PC P-38:5

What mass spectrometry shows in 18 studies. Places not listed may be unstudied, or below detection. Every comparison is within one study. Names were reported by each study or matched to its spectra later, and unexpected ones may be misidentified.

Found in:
- blood plasma (Mus musculus) [3 studies]
- blood plasma (Homo sapiens) [2 studies]
- blood plasma (Canis lupus familiaris) [1 study]
- MDA-MB-468 cells (Homo sapiens) [1 study]
- blood serum (Homo sapiens) [1 study]
- SKOV3IP1 cells (Homo sapiens) [1 study]
- subcutaneous adipose tissue (Homo sapiens) [1 study]
- visceral adipose tissue (Homo sapiens) [1 study]
- umbilical cord blood plasma (Homo sapiens) [1 study]
- cord blood plasma (Homo sapiens) [1 study]
- HT-1080 cells (Homo sapiens) [1 study]
- heart (Mus musculus) [1 study]
- kidney (Mus musculus) [1 study]
- blood serum (Mus musculus) [1 study]
- heart ventricle (Mus musculus) [1 study]
- feces (Mus musculus) [1 study]
- CD8+ T cells (Mus musculus) [1 study]
- cultured cells (Trypanosoma brucei brucei) [1 study]

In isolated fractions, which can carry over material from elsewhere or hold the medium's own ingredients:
- skeletal muscle, mitochondria (Homo sapiens) [1 study]
- kidney cortex, mitochondria (Rattus norvegicus) [1 study]

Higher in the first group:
- blood plasma of 26-week-old female mice | alkylglycerol diet vs standard chow, in dilated cardiomyopathy | 3.3x (n=7)
- blood plasma of 26-week-old female mice | alkylglycerol diet vs standard chow, in non-transgenic mice | 3.2x (n=11)
- blood plasma of 26-week-old male mice | alkylglycerol diet vs standard chow, in dilated cardiomyopathy | 2.5x (n=8)
- ventricles of 26-week-old female mice | alkylglycerol diet vs standard chow, in non-transgenic mice | 1.9x (n=11)
- ventricles of 26-week-old male mice | alkylglycerol diet vs standard chow, in dilated cardiomyopathy | 1.8x (n=8)
- ventricles of 26-week-old male mice | alkylglycerol diet vs standard chow, in non-transgenic mice | 2.1x (n=7)

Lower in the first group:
- blood plasma of fasted adult Beagle dogs in the tetracosactide study | tetracosactide (25 weeks) vs before treatment | 2x (n=6)
- blood plasma of adult male FVB/NJ mice | streptozotocin-induced diabetes (16 weeks) vs non-diabetic vehicle | 1.6x (n=6)
- cultured bloodstream-form Trypanosoma brucei brucei strain 427 cells | MMV688796 (0.5 µM, 5 h) vs DMSO | 1.6x (n=3)
- cultured bloodstream-form Trypanosoma brucei brucei strain 427 cells | MMV688797 (0.5 µM, 5 h) vs DMSO | 1.8x (n=4)
- ventricles of 26-week-old male mice | dilated cardiomyopathy vs non-transgenic, both on standard chow | 1.6x (n=7)